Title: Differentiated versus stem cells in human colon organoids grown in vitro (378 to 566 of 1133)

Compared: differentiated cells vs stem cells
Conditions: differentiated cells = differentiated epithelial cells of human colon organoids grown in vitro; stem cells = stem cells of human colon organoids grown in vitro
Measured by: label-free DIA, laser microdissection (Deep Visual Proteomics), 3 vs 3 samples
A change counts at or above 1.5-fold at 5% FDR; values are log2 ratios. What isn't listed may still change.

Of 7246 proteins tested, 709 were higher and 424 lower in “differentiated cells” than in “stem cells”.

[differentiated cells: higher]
gene	protein	log2_fold_change
PRSS8	Prostasin	+1.1
CRYL1	Lambda-crystallin homolog	+1.1
SLC44A4	Choline transporter-like protein 4	+1.1
FDPS	Farnesyl pyrophosphate synthase	+1.1
KLC4	Kinesin light chain 4	+1.1
GAN	Gigaxonin	+1.1
B2M	Beta-2-microglobulin	+1.1
FAM114A1	Protein NOXP20	+1.1
RMND5A	E3 ubiquitin-protein transferase RMND5A	+1.1
CYSTM1	Cysteine-rich and transmembrane domain-containing protein 1	+1.1
HLA-G	HLA class I histocompatibility antigen, alpha chain G	+1.1
TEFM	Transcription elongation factor, mitochondrial	+1.1
RPH3A	Rabphilin-3A	+1.1
HLA-B	HLA class I histocompatibility antigen, B alpha chain	+1.1
HSD17B12	Very-long-chain 3-oxoacyl-CoA reductase	+1.1
SYNE3	Nesprin-3	+1.1
LGALS4	Galectin-4	+1.1
ALOX5	Polyunsaturated fatty acid 5-lipoxygenase	+1.1
P2RX4	P2X purinoceptor 4	+1.1
UPP1	Uridine phosphorylase 1	+1.1
PIGR	Polymeric immunoglobulin receptor	+1.1
GAB1	GRB2-associated-binding protein 1	+1.1
BLVRB	Flavin reductase (NADPH)	+1.1
ACSF2	Medium-chain acyl-CoA ligase ACSF2, mitochondrial	+1.1
S100A6	Protein S100-A6	+1.1
MAPK3	Mitogen-activated protein kinase 3	+1.1
QPRT	Nicotinate-nucleotide pyrophosphorylase [carboxylating]	+1.0
ABHD3	Phospholipase ABHD3	+1.0
ANXA4	Annexin A4	+1.0
P4HB	Protein disulfide-isomerase	+1.0
SH3BGRL3	SH3 domain-binding glutamic acid-rich-like protein 3	+1.0
ERG28	Ergosterol biosynthetic protein 28 homolog	+1.0
FCGBP	IgGFc-binding protein	+1.0
PTK6	Protein-tyrosine kinase 6	+1.0
MLPH	Melanophilin	+1.0
MYO1A	Unconventional myosin-Ia	+1.0
HNF4A	Hepatocyte nuclear factor 4-alpha	+1.0
SLC27A2	Long-chain fatty acid transport protein 2	+1.0
ST6GALNAC1	Alpha-N-acetylgalactosaminide alpha-2,6-sialyltransferase 1	+1.0
ARHGDIB	Rho GDP-dissociation inhibitor 2	+1.0
ME1	NADP-dependent malic enzyme	+1.0
TPRN	Taperin	+1.0
TMC5	Transmembrane channel-like protein 5	+1.0
BTNL8	Butyrophilin-like protein 8	+1.0
APOL2	Apolipoprotein L2	+1.0
B3GNT2	N-acetyllactosaminide beta-1,3-N-acetylglucosaminyltransferase 2	+1.0
TPMT	Thiopurine S-methyltransferase	+1.0
FMO5	Flavin-containing monooxygenase 5	+1.0
CIB1	Calcium and integrin-binding protein 1	+1.0
CDHR5	Cadherin-related family member 5	+1.0
LRRC7	Leucine-rich repeat-containing protein 7	+1.0
EPB41L4B	Band 4.1-like protein 4B	+1.0
BPNT1	3'(2'),5'-bisphosphate nucleotidase 1	+1.0
MFAP4	Microfibril-associated glycoprotein 4	+1.0
IDI1	Isopentenyl-diphosphate Delta-isomerase 1	+1.0
ITM2C	Integral membrane protein 2C	+1.0
OPTN	Optineurin	+1.0
VSIG2	V-set and immunoglobulin domain-containing protein 2	+1.0
EHHADH	Peroxisomal bifunctional enzyme	+1.0
PFKFB2	6-phosphofructo-2-kinase/fructose-2,6-bisphosphatase 2	+1.0
ALDOA	Fructose-bisphosphate aldolase A	+1.0
TADA2B	Transcriptional adapter 2-beta	+1.0
MINDY1	Ubiquitin carboxyl-terminal hydrolase MINDY-1	+1.0
NAT1	Arylamine N-acetyltransferase 1	+1.0
ARG1	Arginase-1	+1.0
C2orf72	Uncharacterized protein C2orf72	+1.0
SCARB1	Scavenger receptor class B member 1	+1.0
HK2	Hexokinase-2	+1.0
RFLNA	Refilin-A	+1.0
AHCYL2	Adenosylhomocysteinase 3	+1.0
S100A10	Protein S100-A10	+1.0
COL6A1	Collagen alpha-1(VI) chain	+1.0
GPI	Glucose-6-phosphate isomerase	+1.0
FABP5	Fatty acid-binding protein 5	+1.0
HMGCS1	Hydroxymethylglutaryl-CoA synthase, cytoplasmic	+1.0
FLNB	Filamin-B	+1.0
RAB4B	Ras-related protein Rab-4B	+1.0
DNM2	Dynamin-2	+1.0
AMY1B/AMY1C/AMY1A	Alpha-amylase 1B	+1.0
LLGL2	LLGL scribble cell polarity complex component 2	+1.0
HLA-C	HLA class I histocompatibility antigen, C alpha chain	+1.0
MUCL1	Mucin-like protein 1	+1.0
TXNDC11	Thioredoxin domain-containing protein 11	+1.0
LUM	Lumican	+0.9
PGK1	Phosphoglycerate kinase 1	+0.9
ACSL5	Long-chain-fatty-acid--CoA ligase 5	+0.9
ACAT2	Acetyl-CoA acetyltransferase, cytosolic	+0.9
RPS6KA3	Ribosomal protein S6 kinase alpha-3	+0.9
RAB32	Ras-related protein Rab-32	+0.9
GNG12	Guanine nucleotide-binding protein G(I)/G(S)/G(O) subunit gamma-12	+0.9
ACP3	Prostatic acid phosphatase	+0.9
MPC2	Mitochondrial pyruvate carrier 2	+0.9
SLC25A24	Mitochondrial adenyl nucleotide antiporter SLC25A24	+0.9
F10	Coagulation factor X	+0.9

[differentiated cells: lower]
gene	protein	log2_fold_change
GPHN	Gephyrin	-0.8
IVNS1ABP	Influenza virus NS1A-binding protein	-0.8
PCDHGC3	Protocadherin gamma-C3	-0.8
RBPMS	RNA-binding protein with multiple splicing	-0.8
POLE3	DNA polymerase epsilon subunit 3	-0.8
ZNF22	Zinc finger protein 22	-0.8
TMEM63A	Mechanosensitive cation channel TMEM63A	-0.8
ZKSCAN1	Zinc finger protein with KRAB and SCAN domains 1	-0.8
NASP	Nuclear autoantigenic sperm protein	-0.8
TUBB3	Tubulin beta-3 chain	-0.8
POLR3C	DNA-directed RNA polymerase III subunit RPC3	-0.8
GNG10	Guanine nucleotide-binding protein G(I)/G(S)/G(O) subunit gamma-10	-0.8
UBE2E3	Ubiquitin-conjugating enzyme E2 E3	-0.8
MCM7	DNA replication licensing factor MCM7	-0.8
MDC1	Mediator of DNA damage checkpoint protein 1	-0.8
INTS2	Integrator complex subunit 2	-0.8
WDHD1	WD repeat and HMG-box DNA-binding protein 1	-0.8
LIG1	DNA ligase 1	-0.8
CDK2	Cyclin-dependent kinase 2	-0.8
RFC4	Replication factor C subunit 4	-0.8
MAML2	Mastermind-like protein 2	-0.8
TRUB2	Pseudouridylate synthase TRUB2, mitochondrial	-0.8
MPG	DNA-3-methyladenine glycosylase	-0.8
ATXN10	Ataxin-10	-0.8
SMARCC1	SWI/SNF complex subunit SMARCC1	-0.8
HSPA12A	Heat shock 70 kDa protein 12A	-0.8
ZMYM4	Zinc finger MYM-type protein 4	-0.8
CBX5	Chromobox protein homolog 5	-0.8
DPYSL2	Dihydropyrimidinase-related protein 2	-0.8
MCM3	DNA replication licensing factor MCM3	-0.8
SLC39A4	Zinc transporter ZIP4	-0.8
PTMS	Parathymosin	-0.8
DHFR	Dihydrofolate reductase	-0.8
PKN1	Serine/threonine-protein kinase N1	-0.8
CHD3	Chromodomain-helicase-DNA-binding protein 3	-0.8
SORBS1	Sorbin and SH3 domain-containing protein 1	-0.8
THYN1	Thymocyte nuclear protein 1	-0.8
LDB1	LIM domain-binding protein 1	-0.8
RBBP7	Histone-binding protein RBBP7	-0.8
UBASH3B	Ubiquitin-associated and SH3 domain-containing protein B	-0.8
MSH6	DNA mismatch repair protein Msh6	-0.8
AURKB	Aurora kinase B	-0.8
PHC2	Polyhomeotic-like protein 2	-0.8
BIN1	Myc box-dependent-interacting protein 1	-0.8
EZH2	Histone-lysine N-methyltransferase EZH2	-0.8
KANK1	KN motif and ankyrin repeat domain-containing protein 1	-0.8
POGK	Pogo transposable element with KRAB domain	-0.8
GINS2	DNA replication complex GINS protein PSF2	-0.8
HDAC2	Histone deacetylase 2	-0.8
ELAPOR1	Endosome/lysosome-associated apoptosis and autophagy regulator 1	-0.8
TBP	TATA-box-binding protein	-0.8
POLR1E	DNA-directed RNA polymerase I subunit RPA49	-0.7
SH3BP4	SH3 domain-binding protein 4	-0.7
MCM5	DNA replication licensing factor MCM5	-0.7
MCM2	DNA replication licensing factor MCM2	-0.7
MCM6	DNA replication licensing factor MCM6	-0.7
MAX	Protein max	-0.7
ERAL1	GTPase Era, mitochondrial	-0.7
WNK2	Serine/threonine-protein kinase WNK2	-0.7
CRTAP	Cartilage-associated protein	-0.7
DDX5	Probable ATP-dependent RNA helicase DDX5	-0.7
TUBB6	Tubulin beta-6 chain	-0.7
RBBP4	Histone-binding protein RBBP4	-0.7
EHMT1	Histone-lysine N-methyltransferase EHMT1	-0.7
BYSL	Bystin	-0.7
SPTBN2	Spectrin beta chain, non-erythrocytic 2	-0.7
GTF2I	General transcription factor II-I	-0.7
ETNK1	Ethanolamine kinase 1	-0.7
KIF4A	Chromosome-associated kinesin KIF4A	-0.7
ICOSLG	ICOS ligand	-0.7
OSBPL1A	Oxysterol-binding protein-related protein 1	-0.7
ME3	NADP-dependent malic enzyme, mitochondrial	-0.7
RRN3	RNA polymerase I-specific transcription initiation factor RRN3	-0.7
MSH2	DNA mismatch repair protein Msh2	-0.7
CD2BP2	CD2 antigen cytoplasmic tail-binding protein 2	-0.7
RRP15	RRP15-like protein	-0.7
IRF2BP1	Interferon regulatory factor 2-binding protein 1	-0.7
RBKS	Ribokinase	-0.7
COA4	Cytochrome c oxidase assembly factor 4 homolog, mitochondrial	-0.7
SAMHD1	Deoxynucleoside triphosphate triphosphohydrolase SAMHD1	-0.7
PRMT1	Protein arginine N-methyltransferase 1	-0.7
ZNHIT2	Zinc finger HIT domain-containing protein 2	-0.7
RPUSD2	Pseudouridylate synthase RPUSD2	-0.7
ATF7	Cyclic AMP-dependent transcription factor ATF-7	-0.7
PPP4R3B	Serine/threonine-protein phosphatase 4 regulatory subunit 3B	-0.7
SS18	Protein SSXT	-0.7
RBM45	RNA-binding protein 45	-0.7
PSME3	Proteasome activator complex subunit 3	-0.7
ATRX	Transcriptional regulator ATRX	-0.7
SLC25A29	Mitochondrial basic amino acids transporter	-0.7
POLR2K	DNA-directed RNA polymerases I, II, and III subunit RPABC4	-0.7
SETD7	Histone-lysine N-methyltransferase SETD7	-0.7
MLH1	DNA mismatch repair protein Mlh1	-0.7
PSME3IP1	PSME3-interacting protein	-0.7
SSRP1	FACT complex subunit SSRP1	-0.7